**TMEM245 (Transmembrane protein 245), Chlorocebus sabaeus [A0A0D9RGD4]**

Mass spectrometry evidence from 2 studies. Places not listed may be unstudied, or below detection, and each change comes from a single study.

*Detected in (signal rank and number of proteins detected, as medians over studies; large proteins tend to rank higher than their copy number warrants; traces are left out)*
COS-7 cells; no. 3200 of 7900 (1 study)
Vero E6 cells (Chlorocebus sabaeus with Severe acute respiratory syndrome coronavirus 2); no. 3900 of 6100 (1 study)
Vero E6 cells; no. 4200 of 6100 (1 study)